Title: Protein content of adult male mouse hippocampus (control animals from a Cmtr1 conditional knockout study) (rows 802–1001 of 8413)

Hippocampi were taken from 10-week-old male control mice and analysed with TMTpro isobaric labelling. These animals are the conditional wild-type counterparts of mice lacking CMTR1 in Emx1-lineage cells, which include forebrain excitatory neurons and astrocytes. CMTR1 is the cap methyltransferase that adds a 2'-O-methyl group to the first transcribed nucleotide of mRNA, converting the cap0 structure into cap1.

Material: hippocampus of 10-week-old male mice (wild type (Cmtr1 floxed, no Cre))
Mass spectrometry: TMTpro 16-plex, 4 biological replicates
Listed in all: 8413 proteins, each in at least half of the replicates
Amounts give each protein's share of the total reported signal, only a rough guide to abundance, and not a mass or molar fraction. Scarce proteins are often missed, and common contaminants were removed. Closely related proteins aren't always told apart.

802. Ctsd – Cathepsin D [P18242]: 280 ppm
803. Farsb – Phenylalanine--tRNA ligase beta subunit [Q9WUA2]: 280 ppm
804. Hnrnpr – Heterogeneous nuclear ribonucleoprotein R [Q8VHM5]: 280 ppm
805. Synpo – Synaptopodin [Q8CC35]: 280 ppm
806. G6pdx – Glucose-6-phosphate 1-dehydrogenase X [Q00612]: 280 ppm
807. Tom1l2 – TOM1-like protein 2 [Q5SRX1]: 280 ppm
808. Brsk1 – Serine/threonine-protein kinase BRSK1 [Q5RJI5]: 270 ppm
809. Sf3b1 – Splicing factor 3B subunit 1 [G5E866]: 270 ppm
810. Ppa1 – Inorganic pyrophosphatase [Q9D819]: 270 ppm
811. Asrgl1 – Isoaspartyl peptidase/L-asparaginase [Q8C0M9]: 270 ppm
812. Rab6a – Ras-related protein Rab-6A [P35279]: 270 ppm
813. Psma1 – Proteasome subunit alpha type-1 [Q9R1P4]: 270 ppm
814. Etfb – Electron transfer flavoprotein subunit beta [Q9DCW4]: 270 ppm
815. Psmb5 – Proteasome subunit beta type-5 [O55234]: 270 ppm
816. Mical3 – F-actin monooxygenase [A0A5F8MPF3]: 270 ppm
817. Kars – Lysine--tRNA ligase [Q8R2P8]: 270 ppm
818. Lrrc47 – Leucine-rich repeat-containing protein 47 [Q505F5]: 270 ppm
819. Cldn11 – Claudin-11 [Q60771]: 270 ppm
820. Qdpr – Dihydropteridine reductase [Q8BVI4]: 270 ppm
821. Fmnl1 – Formin-like protein 1 [A2AB60]: 270 ppm
822. Hdhd2 – Haloacid dehalogenase-like hydrolase domain-containing protein 2 [Q3UGR5]: 270 ppm
823. Rogdi – Protein rogdi homolog [Q3TDK6]: 270 ppm
824. Csde1 – Cold shock domain-containing protein E1 [Q91W50]: 270 ppm
825. Cox7a2 – Cytochrome c oxidase subunit 7A2, mitochondrial [P48771]: 270 ppm
826. Csnk2a1 – Casein kinase II subunit alpha [Q60737]: 270 ppm
827. Ktn1 – Kinectin [A0A087WS23]: 270 ppm
828. Cpne4 – Copine-4 [Q8BLR2]: 270 ppm
829. Sorbs1 – Sorbin and SH3 domain-containing protein 1 [A0A286YCI8]: 270 ppm
830. Dlgap1 – Disks large-associated protein 1 [Q9D415]: 270 ppm
831. Plcl2 – Inactive phospholipase C-like protein 2 [Q8K394]: 270 ppm
832. Eif3c – Eukaryotic translation initiation factor 3 subunit C [Q8R1B4]: 270 ppm
833. Acsl1 – Long-chain-fatty-acid--CoA ligase 1 [D3Z041]: 270 ppm
834. Purb – Transcriptional regulator protein Pur-beta [O35295]: 270 ppm
835. Atp5mg – ATP synthase F(0) complex subunit g, mitochondrial [Q9CPQ8]: 270 ppm
836. Cars1 – Cysteine--tRNA ligase, cytoplasmic [Q9ER72]: 270 ppm
837. Rabep1 – Rab GTPase-binding effector protein 1 [O35551]: 270 ppm
838. Dock9 – Dedicator of cytokinesis protein 9 [F8VPN7]: 270 ppm
839. Alg2 – Alpha-1,3/1,6-mannosyltransferase ALG2 [Q9DBE8]: 270 ppm
840. Glg1 – Golgi apparatus protein 1 [F8WHM5]: 270 ppm
841. Ahsa1 – Activator of 90 kDa heat shock protein ATPase homolog 1 [Q8BK64]: 270 ppm
842. Dmtn – Dematin [Q9WV69]: 270 ppm
843. Abce1 – ATP-binding cassette sub-family E member 1 [P61222]: 270 ppm
844. Srsf2 – Serine/arginine-rich splicing factor 2 [Q62093]: 270 ppm
845. Cdc42 – Cell division control protein 42 homolog [P60766]: 270 ppm
846. Ptges3 – Prostaglandin E synthase 3 [Q9R0Q7]: 270 ppm
847. Rpl7a – Large ribosomal subunit protein eL8 [P12970]: 270 ppm
848. Scamp5 – Secretory carrier-associated membrane protein 5 [Q9JKD3]: 270 ppm
849. Gdap1 – Ganglioside-induced differentiation-associated protein 1 [O88741]: 270 ppm
850. Psmd13 – 26S proteasome non-ATPase regulatory subunit 13 [Q9WVJ2]: 270 ppm
851. Eef1d – Elongation factor 1-delta [P57776]: 270 ppm
852. Myh11 – Myosin-11 [A0A338P6K2]: 260 ppm
853. Tenm2 – Teneurin-2 [Q9WTS5]: 260 ppm
854. Adam22 – Disintegrin and metalloproteinase domain-containing protein 22 [Q9R1V6]: 260 ppm
855. Tppp – Tubulin polymerization-promoting protein [Q7TQD2]: 260 ppm
856. Robo2 – Roundabout homolog 2 [A0A2I3BR72]: 260 ppm
857. Nlgn3 – Neuroligin-3 [A2AGI2]: 260 ppm
858. Samm50 – Sorting and assembly machinery component 50 homolog [Q8BGH2]: 260 ppm
859. Ptprd – Protein-tyrosine-phosphatase [G3UY75]: 260 ppm
860. Hgs – Hepatocyte growth factor-regulated tyrosine kinase substrate [Q99LI8]: 260 ppm
861. Arcn1 – Coatomer subunit delta [Q5XJY5]: 260 ppm
862. Arpc5 – Actin-related protein 2/3 complex subunit 5 [Q9CPW4]: 260 ppm
863. Arfgef3 – Brefeldin A-inhibited guanine nucleotide-exchange protein 3 [Q3UGY8]: 260 ppm
864. Mecp2 – Methyl-CpG-binding protein 2 [Q9Z2D6]: 260 ppm
865. Myh14 – Myosin-14 [Q6URW6]: 260 ppm
866. Ap1g1 – AP-1 complex subunit gamma [Q8CBB7]: 260 ppm
867. Slc2a3 – Solute carrier family 2, facilitated glucose transporter member 3 [P32037]: 260 ppm
868. Sipa1l3 – Signal-induced proliferation-associated 1-like protein 3 [G3X9J0]: 260 ppm
869. Gpr158 – Metabotropic glycine receptor [Q8C419]: 260 ppm
870. Ncs1 – Neuronal calcium sensor 1 [Q8BNY6]: 260 ppm
871. Daam1 – Disheveled-associated activator of morphogenesis 1 [Q8BPM0]: 260 ppm
872. Exoc4 – Exocyst complex component 4 [O35382]: 260 ppm
873. Hprt1 – Hypoxanthine-guanine phosphoribosyltransferase [P00493]: 260 ppm
874. Ncald – Neurocalcin-delta [Q91X97]: 260 ppm
875. Ptpn11 – Tyrosine-protein phosphatase non-receptor type 11 [P35235]: 260 ppm
876. Uggt1 – UDP-glucose:glycoprotein glucosyltransferase 1 [Q6P5E4]: 260 ppm
877. Scamp1 – Secretory carrier-associated membrane protein 1 [Q8K021]: 260 ppm
878. Plaa – Phospholipase A-2-activating protein [P27612]: 260 ppm
879. Trap1 – Heat shock protein 75 kDa, mitochondrial [Q9CQN1]: 260 ppm
880. Atp2b4 – Calcium-transporting ATPase [E9Q828]: 260 ppm
881. Myl6 – Myosin light polypeptide 6 [A0A1W2P6F6]: 260 ppm
882. Psmc2 – 26S proteasome AAA-ATPase subunit RPT1 [Q8BVQ9]: 260 ppm
883. Sh3glb2 – Endophilin-B2 [A2AWI7]: 260 ppm
884. Snx27 – Sorting nexin-27 [Q3UHD6]: 260 ppm
885. Ndufs7 – NADH dehydrogenase [ubiquinone] iron-sulfur protein 7, mitochondrial [Q9DC70]: 260 ppm
886. Dagla – Diacylglycerol lipase-alpha [Q6WQJ1]: 250 ppm
887. Ccdc88a – Girdin [A0A6I8MX08]: 250 ppm
888. Pdhx – Pyruvate dehydrogenase protein X component, mitochondrial [Q8BKZ9]: 250 ppm
889. Acad9 – Complex I assembly factor ACAD9, mitochondrial [Q8JZN5]: 250 ppm
890. Rpl23a – Large ribosomal subunit protein uL23 [P62751]: 250 ppm
891. Arhgap35 – Rho GTPase-activating protein 35 [Q91YM2]: 250 ppm
892. Kcnab2 – Voltage-gated potassium channel subunit beta-2 [P62482]: 250 ppm
893. Gria3 – Glutamate receptor [B0QZW1]: 250 ppm
894. Sugt1 – Protein SGT1 homolog [Q9CX34]: 250 ppm
895. Rps10 – Small ribosomal subunit protein eS10 [P63325]: 250 ppm
896. Chd4 – DNA helicase [E9QAS4]: 250 ppm
897. Itsn2 – Intersectin-2 [Q9Z0R6]: 250 ppm
898. Hnrnpc – Heterogeneous nuclear ribonucleoproteins C1/C2 [Q9Z204]: 250 ppm
899. Atad3a – ATPase family AAA domain-containing protein 3A [Q925I1]: 250 ppm
900. Eif5a – Eukaryotic translation initiation factor 5A [A0A0A0MQM0]: 250 ppm
901. Map2k4 – Dual specificity mitogen-activated protein kinase kinase 4 [P47809]: 250 ppm
902. Pde1a – Dual specificity calcium/calmodulin-dependent 3',5'-cyclic nucleotide phosphodiesterase 1A [Q61481]: 250 ppm
903. Psma3 – Proteasome subunit alpha type-3 [O70435]: 250 ppm
904. Smarcc2 – SWI/SNF complex subunit SMARCC2 [Q3UID0]: 250 ppm
905. Anks1b – Ankyrin repeat and sterile alpha motif domain-containing protein 1B [Q8BIZ1]: 250 ppm
906. Fkbp5 – Peptidyl-prolyl cis-trans isomerase FKBP5 [Q64378]: 250 ppm
907. Cacna1e – Voltage-dependent R-type calcium channel subunit alpha [A0A087WS83]: 250 ppm
908. Cul4b – Cullin-4B [A2A432]: 250 ppm
909. Cit – Citron Rho-interacting kinase [P49025]: 250 ppm
910. Ruvbl2 – RuvB-like 2 [Q9WTM5]: 250 ppm
911. Mapre3 – Microtubule-associated protein RP/EB family member 3 [Q6PER3]: 250 ppm
912. Ivd – Isovaleryl-CoA dehydrogenase, mitochondrial [Q9JHI5]: 250 ppm
913. Rapgef4 – Rap guanine nucleotide exchange factor 4 [Q9EQZ6]: 250 ppm
914. Bltp1 – Bridge-like lipid transfer protein family member 1 [A2AAE1]: 250 ppm
915. Psmd3 – 26S proteasome non-ATPase regulatory subunit 3 [P14685]: 250 ppm
916. Lancl2 – LanC-like protein 2 [F6RJV6]: 250 ppm
917. Rbbp4 – Histone-binding protein RBBP4 [Q60972]: 250 ppm
918. Sfxn3 – Sideroflexin-3 [Q91V61]: 250 ppm
919. Por – NADPH--cytochrome P450 reductase [P37040]: 250 ppm
920. Ptk2 – Non-specific protein-tyrosine kinase [A0A5F8MPY3]: 250 ppm
921. Vwa8 – von Willebrand factor A domain-containing protein 8 [Q8CC88]: 250 ppm
922. Anxa5 – Annexin A5 [P48036]: 250 ppm
923. Atic – Bifunctional purine biosynthesis protein ATIC [Q9CWJ9]: 250 ppm
924. Igsf8 – Immunoglobulin superfamily member 8 [G3UYZ1]: 250 ppm
925. Hpcal4 – Hippocalcin-like protein 4 [Q8BGZ1]: 250 ppm
926. Eif3b – Eukaryotic translation initiation factor 3 subunit B [Q8JZQ9]: 250 ppm
927. Atp6v1d – V-type proton ATPase subunit D [P57746]: 250 ppm
928. Atxn10 – Ataxin-10 [P28658]: 250 ppm
929. Rpl21 – Large ribosomal subunit protein eL21 [O09167]: 240 ppm
930. Nwd2 – NACHT and WD repeat domain-containing protein 2 [Q6P5U7]: 240 ppm
931. Ppm1a – Protein phosphatase 1A [P49443]: 240 ppm
932. Nampt – Nicotinamide phosphoribosyltransferase [Q99KQ4]: 240 ppm
933. Napa – Alpha-soluble NSF attachment protein [Q9DB05]: 240 ppm
934. Rdx – Radixin [A0A5F8MPB9]: 240 ppm
935. Pds5b – Sister chromatid cohesion protein PDS5 homolog B [Q4VA53]: 240 ppm
936. Elavl2 – ELAV-like protein [B1AXZ5]: 240 ppm
937. Xpo1 – Exportin-1 [Q6P5F9]: 240 ppm
938. Xpnpep1 – Xaa-Pro aminopeptidase 1 [Q3UE92]: 240 ppm
939. Gps1 – COP9 signalosome complex subunit 1 [Q99LD4]: 240 ppm
940. Ajm1 – Apical junction component 1 homolog [A2AJA9]: 240 ppm
941. Rptor – Regulatory-associated protein of mTOR [A2ACM0]: 240 ppm
942. Parp1 – Poly [ADP-ribose] polymerase [Q921K2]: 240 ppm
943. Aldh9a1 – 4-trimethylaminobutyraldehyde dehydrogenase [Q9JLJ2]: 240 ppm
944. Cpne7 – Copine-7 [Q0VE82]: 240 ppm
945. Sf3b3 – Splicing factor 3B subunit 3 [Q921M3]: 240 ppm
946. Hip1r – Huntingtin-interacting protein 1-related protein [Q9JKY5]: 240 ppm
947. Adk – Adenosine kinase [P55264]: 240 ppm
948. Cdc37 – Hsp90 co-chaperone Cdc37 [Q61081]: 240 ppm
949. Ddah1 – N(G),N(G)-dimethylarginine dimethylaminohydrolase 1 [Q9CWS0]: 240 ppm
950. Ubqln2 – Ubiquilin-2 [Q9QZM0]: 240 ppm
951. Vps45 – Vacuolar protein sorting-associated protein 45 [P97390]: 240 ppm
952. Dlgap4 – Disks large-associated protein 4 [B1AZP2]: 240 ppm
953. Gna13 – Guanine nucleotide-binding protein subunit alpha-13 [P27601]: 240 ppm
954. Gnai2 – Guanine nucleotide-binding protein G(i) subunit alpha-2 [P08752]: 240 ppm
955. Negr1 – Neuronal growth regulator 1 [A0A4W9]: 240 ppm
956. Plppr4 – Phospholipid phosphatase-related protein type 4 [Q7TME0]: 240 ppm
957. Cdc42bpa – Non-specific serine/threonine protein kinase [A0A1D5RLQ9]: 240 ppm
958. Cmpk1 – UMP-CMP kinase [Q9DBP5]: 240 ppm
959. Klc2 – Kinesin light chain [D3YXZ3]: 240 ppm
960. Rgs7 – Regulator of G-protein-signaling 7 [A0A0A6YW36]: 240 ppm
961. Mapk10 – Mitogen-activated protein kinase [A0A5F8MP75]: 230 ppm
962. Pex5l – PEX5-related protein [F8SLQ1]: 230 ppm
963. Hibch – 3-hydroxyisobutyryl-CoA hydrolase, mitochondrial [Q8QZS1]: 230 ppm
964. Cox6b1 – Cytochrome c oxidase subunit 6B1 [P56391]: 230 ppm
965. Sf3a1 – Splicing factor 3A subunit 1 [Q8K4Z5]: 230 ppm
966. Astn1 – Astrotactin-1 [Q61137]: 230 ppm
967. Micu1 – Calcium uptake protein 1, mitochondrial [Q8VCX5]: 230 ppm
968. Macroh2a1 – Core histone macro-H2A.1 [Q9QZQ8]: 230 ppm
969. Faah – Fatty-acid amide hydrolase 1 [O08914]: 230 ppm
970. Lap3 – Cytosol aminopeptidase [Q9CPY7]: 230 ppm
971. Pfas – Phosphoribosylformylglycinamidine synthase [Q5SUR0]: 230 ppm
972. Plcl1 – Inactive phospholipase C-like protein 1 [Q3USB7]: 230 ppm
973. Pip4k2b – Phosphatidylinositol 5-phosphate 4-kinase type-2 beta [Q80XI4]: 230 ppm
974. Dclk2 – Serine/threonine-protein kinase DCLK2 [Q6PGN3]: 230 ppm
975. Dynll1 – Dynein light chain 1, cytoplasmic [P63168]: 230 ppm
976. 6430548M08Rik – RIKEN cDNA 6430548M08 gene [Q3TA40]: 230 ppm
977. Dlg1 – Disks large homolog 1 [H7BWY4]: 230 ppm
978. Rap2b – Ras-related protein Rap-2b [P61226]: 230 ppm
979. Strap – Serine-threonine kinase receptor-associated protein [Q9Z1Z2]: 230 ppm
980. Rps6 – Small ribosomal subunit protein eS6 [P62754]: 230 ppm
981. Srgap2 – SLIT-ROBO Rho GTPase-activating protein 2 [Q91Z67]: 230 ppm
982. Inpp4a – Phosphatidylinositol-3,4-bisphosphate 4-phosphatase [D3YUL8]: 230 ppm
983. Ppp2r5d – Serine/threonine-protein phosphatase 2A 56 kDa regulatory subunit [Q91V89]: 230 ppm
984. Ppp2r5e – Serine/threonine-protein phosphatase 2A 56 kDa regulatory subunit epsilon isoform [Q61151]: 230 ppm
985. Gak – Cyclin-G-associated kinase [Q99KY4]: 230 ppm
986. Mfn2 – Mitofusin-2 [Q80U63]: 230 ppm
987. Fry – Protein furry homolog [E9Q8I9]: 230 ppm
988. Ak3 – GTP:AMP phosphotransferase AK3, mitochondrial [Q9WTP7]: 230 ppm
989. Psmc4 – 26S proteasome regulatory subunit 6B [P54775]: 230 ppm
990. Numa1 – Nuclear mitotic apparatus protein 1 [E9Q7G0]: 230 ppm
991. Pcyt2 – CTP:phosphoethanolamine cytidylyltransferase [A2ABY3]: 230 ppm
992. Nptxr – Neuronal pentraxin receptor [E9PZM8]: 230 ppm
993. Wfs1 – Wolframin [P56695]: 230 ppm
994. Ppp1r21 – Protein phosphatase 1 regulatory subunit 21 [Q3TDD9]: 230 ppm
995. Ksr1 – Kinase suppressor of Ras 1 [Q61097]: 230 ppm
996. Blmh – Bleomycin hydrolase [Q8R016]: 230 ppm
997. Cplx2 – Complexin-2 [P84086]: 230 ppm
998. Nptx1 – Neuronal pentraxin-1 [Q62443]: 230 ppm
999. Plpp3 – Phospholipid phosphatase 3 [Q99JY8]: 230 ppm
1000. Gnb2 – Guanine nucleotide-binding protein G(I)/G(S)/G(T) subunit beta-2 [P62880]: 230 ppm
1001. Uba2 – SUMO-activating enzyme subunit 2 [Q9Z1F9]: 230 ppm